PSMC4 (AAA+ ATPase domain-containing protein), Felis catus

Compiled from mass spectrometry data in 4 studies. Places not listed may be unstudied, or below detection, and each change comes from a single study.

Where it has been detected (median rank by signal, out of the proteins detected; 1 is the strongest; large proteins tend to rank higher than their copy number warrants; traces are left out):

• renal cortex  #490 of 2600 (1 study)
• oocytes  #740 of 3200 (1 study)
• brain  #480 of 1300 (1 study)
• renal medulla  #680 of 2400 (1 study)
• skeletal muscle  #1200 of 2100 (1 study)